LOC101262000 (ATP synthase 24 kDa subunit, mitochondrial), Solanum lycopersicum

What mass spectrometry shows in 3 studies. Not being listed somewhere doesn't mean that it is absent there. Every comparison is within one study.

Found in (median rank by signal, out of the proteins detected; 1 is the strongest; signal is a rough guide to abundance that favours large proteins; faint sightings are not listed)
leaf: #88 of 2100 (1 study)
stamen: #140 of 2100 (1 study)

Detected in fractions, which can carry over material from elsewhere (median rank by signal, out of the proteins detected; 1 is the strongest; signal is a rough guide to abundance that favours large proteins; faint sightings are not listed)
phloem exudate: #460 of 1900 (1 study)